Title: Rattus norvegicus Atp6v1c1, V-type proton ATPase subunit C 1

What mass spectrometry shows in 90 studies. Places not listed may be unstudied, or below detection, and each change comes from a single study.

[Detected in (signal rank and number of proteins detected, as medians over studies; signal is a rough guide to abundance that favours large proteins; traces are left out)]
lateral septum; #120 of 3800 (1 study)
medial prefrontal cortex; #140 of 4500 (1 study)
hippocampus; #190 of 4200 (10 studies, middle half 150 to 250)
nucleus accumbens; #230 of 5900 (2 studies, 160 to 300)
frontal cortex; #240 of 5800 (2 studies, 160 to 330)
medial amygdala; #230 of 4500 (1 study)
neocortex; #220 of 3300 (1 study)
neurointermediate lobe of pituitary; #470 of 7400 (2 studies, 430 to 500)
brain; #320 of 3200 (9 studies, middle half 250 to 340)
INS-1 832/13 cells; #330 of 3200 (1 study)
cerebellum molecular layer; #430 of 5100 (1 study)
cerebral cortex; #400 of 3900 (1 study)
cerebellar white matter; #470 of 4900 (1 study)
NR8383 cells; #440 of 3700 (2 studies, 420 to 450)
kidney tubules; #560 of 5900 (1 study)
spinal dorsal horn; #320 of 1700 (1 study)
INS-1E cells; #640 of 6300 (2 studies, 210 to 1100)
spinal cord; #660 of 5500 (4 studies, 320 to 1100)
RCS cells; #540 of 3400 (1 study)
kidney; #650 of 4000 (6 studies, 430 to 870)
glomerulus; #900 of 6200 (1 study)
NR8383 macrophages; #420 of 1300 (1 study)
cultured neuronal cells; #950 of 6300 (1 study)
INS-1 cells; #870 of 5000 (1 study)
trigeminal ganglion; #910 of 4800 (1 study)
PC12 cells; #800 of 3600 (3 studies, 240 to 1000)
cortical neurons; #790 of 3300 (2 studies, 560 to 1000)
biotube graft; #560 of 1600 (1 study)
cardiomyocytes; #1000 of 4200 (2 studies, 880 to 1200)
visual cortex; #710 of 1900 (1 study)
urine; #780 of 1900 (1 study)
primitive heart tube; #1500 of 7100 (1 study)
Sertoli cells; #1300 of 4400 (1 study)
heart primordium; #1800 of 7200 (1 study)
R28 cells; #1400 of 4200 (1 study)
right atrium; #1700 of 5700 (1 study)
left atrium; #1700 of 5600 (1 study)
cardiac fibroblasts; #1200 of 2800 (1 study)
oligodendrocyte precursor cells; #1500 of 3400 (1 study)
cardiomyocyte-neuron co-culture; #1300 of 2500 (1 study)
lung; #1900 of 5100 (3 studies, 1600 to 2200)
spermatids; #1700 of 4200 (1 study)
testis; #1500 of 3000 (4 studies, 1300 to 1600)
left ventricle; #2000 of 5400 (1 study)
right ventricle; #2000 of 5300 (1 study)
spermatocytes; #1900 of 4300 (1 study)
prostate; #1800 of 3900 (1 study)
bone marrow mesenchymal stromal cells; #2600 of 7300 (1 study)
spleen; #1500 of 2600 (1 study)
liver; #1900 of 3500 (7 studies, 1500 to 2300)
heart left ventricle; #1900 of 3300 (2 studies, 1400 to 2300)
heart; #2300 of 4500 (6 studies, 1400 to 3000)
astrocytes; #2200 of 3700 (1 study)
skeletal muscle; #2100 of 3400 (1 study)
thymus; #2300 of 3800 (1 study)
atrial cardiomyocytes; #2600 of 4400 (1 study)

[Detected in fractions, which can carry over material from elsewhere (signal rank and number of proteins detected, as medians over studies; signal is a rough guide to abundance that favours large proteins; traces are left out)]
brain, synaptic vesicles; #45 of 2300 (2 studies, 28 to 62)
frontal cortex, synaptosomes; #140 of 6700 (1 study)
hippocampus, synaptosomes; #130 of 2100 (1 study)
cultured neurons, membranes; #160 of 2300 (1 study)
prefrontal cortex, synaptosomes; #180 of 1800 (1 study)
hippocampus, synaptoneurosomes; #260 of 3800 (1 study)
prefrontal cortex, cytosol; #150 of 1200 (1 study)
striatum, membranes; #260 of 2400 (1 study)
INS-1E cells, cytoplasm; #550 of 6800 (1 study)
prefrontal cortex, non-synaptic mitochondria; #210 of 960 (1 study)
prefrontal cortex, synaptosol; #230 of 850 (1 study)
PC12 cells, culture medium; #490 of 1900 (1 study)
INS-1E cells, nucleus; #1400 of 9300 (1 study)
cultured neuronal cells, culture medium; #780 of 2900 (1 study)
INS-1E cells, membranes; #1900 of 9300 (1 study)

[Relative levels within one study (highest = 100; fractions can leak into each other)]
brain 100, kidney 39, testis 10, spleen 6, down to liver 3
kidney 100, testis 36, lung 28, skeletal muscle 19
fractions of INS-1E cells: cytoplasm 100, nucleus 35, whole 34, membranes 17

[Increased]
3 days of differentiation vs undifferentiated myoblasts [membrane-enriched fraction of rat L6 myoblast cell line differentiated into myotubes]: 1.4-fold (n=3)
7-day myotubes vs undifferentiated myoblasts [membrane-enriched fraction of rat L6 myoblast cell line differentiated into myotubes]: 1.4-fold (n=3)

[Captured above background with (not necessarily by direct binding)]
AKAP2 immunoprecipitation vs control IgG [anti-AKAP2 immunoprecipitations from primary rat cardiac fibroblasts]: quantified only in AKAP2 IP (n=3)

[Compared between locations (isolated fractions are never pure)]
synaptic vesicle fraction vs synaptosome fraction [Rattus norvegicus brain]: 8.4-fold higher (n=3)
brain vs liver [Rattus norvegicus]: quantified only in brain (n=3)
cytoplasm vs total lysate [Rattus norvegicus INS-1E cells]: 2.2-fold higher (n=3)
membrane fraction vs total lysate [Rattus norvegicus INS-1E cells]: 2.5-fold lower (n=3)
kidney vs lung [Rattus norvegicus]: 7.8-fold higher (n=8, technical repeats)
kidney vs liver [Rattus norvegicus]: quantified only in kidney (n=3)
tubules vs glomeruli, after ex vivo perifusion [Rattus norvegicus]: 2.7-fold higher (n=3)
liver vs brain [Rattus norvegicus]: 33-fold lower (n=8, technical repeats)
lung vs kidney [Rattus norvegicus]: 3.7-fold lower (n=4)
leg muscle vs kidney [Rattus norvegicus]: 4.5-fold lower (n=4)
testis vs liver, both fresh frozen [Rattus norvegicus]: 1.7-fold higher (n=4)
testis vs kidney [Rattus norvegicus]: 2.7-fold lower (n=4)